**Rattus norvegicus Ctnnd1 – Catenin delta 1**

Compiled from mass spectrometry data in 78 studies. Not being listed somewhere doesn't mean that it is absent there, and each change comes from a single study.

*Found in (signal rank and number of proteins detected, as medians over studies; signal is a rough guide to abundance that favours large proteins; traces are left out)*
atrial cardiomyocytes — rank 220 of 4400 (1 study)
primitive heart tube — rank 280 of 7100 (1 study)
R28 cells — rank 250 of 4200 (1 study)
neurointermediate lobe of pituitary — rank 350 of 7400 (2 studies, 310 to 400)
cardiomyocyte-neuron co-culture — rank 240 of 2500 (1 study)
lung — rank 440 of 7600 (2 studies, 280 to 590)
heart primordium — rank 460 of 7200 (1 study)
prostate — rank 440 of 3900 (1 study)
colon — rank 360 of 1800 (1 study)
cardiac fibroblasts — rank 460 of 2800 (1 study)
submandibular gland — rank 600 of 4700 (1 study)
cardiomyocytes — rank 590 of 4000 (3 studies, 320 to 690)
astrocytes — rank 570 of 3700 (1 study)
biotube graft — rank 430 of 1600 (1 study)
glomerulus — rank 930 of 6200 (1 study)
cortical neurons — rank 710 of 3300 (2 studies, 680 to 750)
kidney — rank 980 of 6200 (4 studies, 610 to 1100)
Sertoli cells — rank 840 of 4400 (1 study)
right atrium — rank 970 of 5700 (1 study)
left atrium — rank 970 of 5600 (1 study)
cultured neuronal cells — rank 1100 of 6300 (1 study)
INS-1 cells — rank 950 of 5000 (1 study)
INS-1E cells — rank 1100 of 6300 (2 studies, 1000 to 1100)
ovary — rank 680 of 2400 (1 study)
kidney tubules — rank 1100 of 5900 (1 study)
bone marrow mesenchymal stromal cells — rank 1200 of 7300 (1 study)
liver — rank 880 of 3500 (9 studies, middle half 580 to 960)
left ventricle — rank 1100 of 5400 (1 study)
right ventricle — rank 1100 of 5300 (1 study)
heart — rank 1200 of 4500 (6 studies, 780 to 1800)
neocortex — rank 1000 of 3300 (1 study)
RCS cells — rank 1100 of 3400 (1 study)
frontal cortex — rank 1500 of 5800 (2 studies, 1300 to 1700)
hippocampus — rank 1400 of 5200 (6 studies, 790 to 1900)
ependymal cells — rank 700 of 1100 (1 study)
PC12 cells — rank 1300 of 3700 (2 studies, 950 to 1600)
trigeminal ganglion — rank 1500 of 4800 (1 study)
medial amygdala — rank 1500 of 4500 (1 study)
medial prefrontal cortex — rank 1500 of 4500 (1 study)
spinal cord — rank 1900 of 6700 (2 studies, 1100 to 2800)
NR8383 cells — rank 1800 of 6000 (1 study)
heart left ventricle — rank 1400 of 3300 (4 studies, 1200 to 2300)
thymus — rank 1500 of 3800 (1 study)
cerebral cortex — rank 1600 of 3900 (1 study)
cerebellar white matter — rank 1800 of 4900 (1 study)
oligodendrocyte precursor cells — rank 1500 of 3400 (1 study)
primary hepatocytes — rank 1200 of 2200 (1 study)
cochlea — rank 1300 of 2000 (1 study)
cerebellum molecular layer — rank 2100 of 5100 (1 study)
testis — rank 1900 of 4400 (2 studies, 1400 to 2400)
brain — rank 1800 of 3600 (4 studies, 290 to 2300)
visual cortex — rank 1300 of 1900 (1 study)
nucleus accumbens — rank 2500 of 5900 (2 studies, 1900 to 3000)
spermatocytes — rank 2100 of 4300 (1 study)
spermatids — rank 2500 of 4200 (1 study)
skeletal muscle — rank 2300 of 3400 (1 study)

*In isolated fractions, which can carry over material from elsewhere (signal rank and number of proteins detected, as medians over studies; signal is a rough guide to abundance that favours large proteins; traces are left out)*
INS-1E cells, nucleus — rank 290 of 9300 (1 study)
L6 myoblasts, membranes — rank 290 of 6200 (1 study)
cardiomyocytes, membranes and myofilaments — rank 240 of 1500 (1 study)
INS-1E cells, membranes — rank 1100 of 9300 (1 study)
cultured neuronal cells, culture medium — rank 610 of 2900 (1 study)
frontal cortex, synaptosomes — rank 960 of 6700 (1 study)

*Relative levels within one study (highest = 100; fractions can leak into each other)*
lung 100, kidney 58, testis 17, skeletal muscle 14
fractions of INS-1E cells: nucleus 100, membranes 13, whole 13, cytoplasm 3

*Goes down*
angiotumoroid (tumor cells plus microvascular fragments) vs microvascular fragment spheroid [angiotumoroids of primary rat breast tumor cells co-cultured with adipose-derived microvascular fragments in low-attachment culture vs spheroids of rat adipose-derived microvascular fragments grown in low-attachment culture]: 1.6x (n=4)
3 days of differentiation vs undifferentiated myoblasts [membrane-enriched fraction of rat L6 myoblast cell line differentiated into myotubes]: 1.5x (n=3)
7-day myotubes vs undifferentiated myoblasts [membrane-enriched fraction of rat L6 myoblast cell line differentiated into myotubes]: 2x (n=3)

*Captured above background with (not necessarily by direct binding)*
wild-type 14-3-3 pull-down vs K49E mutant 14-3-3 pull-down, both with vehicle [GST-14-3-3 epsilon pull-downs from cortical neuron lysate of embryonic rats]: quantified only in WT vehicle (n=3)

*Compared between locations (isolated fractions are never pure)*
brain vs liver [Rattus norvegicus]: 1.6x lower (n=3)
cytoplasm vs total lysate [Rattus norvegicus INS-1E cells]: 6.3x lower (n=3)
nucleus vs total lysate [Rattus norvegicus INS-1E cells]: 7.3x higher (n=3)
lung vs kidney [Rattus norvegicus]: 1.6x higher (n=4)
leg muscle vs kidney [Rattus norvegicus]: 3.9x lower (n=4)
testis vs kidney [Rattus norvegicus]: 3.2x lower (n=4)

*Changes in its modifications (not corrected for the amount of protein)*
S230 phosphorylation (D3ZZZ9): hyperosmotic stress vs untreated [differentiated rat L6 myotubes]: 2.7x lower (n=3)
S268 phosphorylation (D3ZZZ9): hyperosmotic stress vs untreated [differentiated rat L6 myotubes]: 3.8x lower (n=3)
S269 phosphorylation (D3ZZZ9): hyperosmotic stress vs untreated [differentiated rat L6 myotubes]: 3.4x lower (n=3)
S346 phosphorylation (D3ZZZ9): DNP vs untreated [differentiated rat L6 myotubes]: 1.6x higher (n=4)
S349 and/or S352 phosphorylation (D3ZZZ9): aripiprazole vs untreated [differentiated rat L6 myotubes]: 1.8x higher (n=4)
S349 and/or S352 phosphorylation (D3ZZZ9): hyperosmotic stress vs untreated [differentiated rat L6 myotubes]: 5.4x lower (n=3)
S851 phosphorylation (D3ZZZ9): hyperosmotic stress vs untreated [differentiated rat L6 myotubes]: 1.5x higher (n=3)
S855 phosphorylation (D3ZZZ9): DNP vs untreated [differentiated rat L6 myotubes]: 1.6x higher (n=4)
S855 phosphorylation (D3ZZZ9): hyperosmotic stress vs untreated [differentiated rat L6 myotubes]: 3.4x higher (n=3)
S858 phosphorylation (D3ZZZ9): hyperosmotic stress vs untreated [differentiated rat L6 myotubes]: 3.1x higher (n=3)
T900 phosphorylation (D3ZZZ9): hyperosmotic stress vs untreated [differentiated rat L6 myotubes]: 2.2x lower (n=3)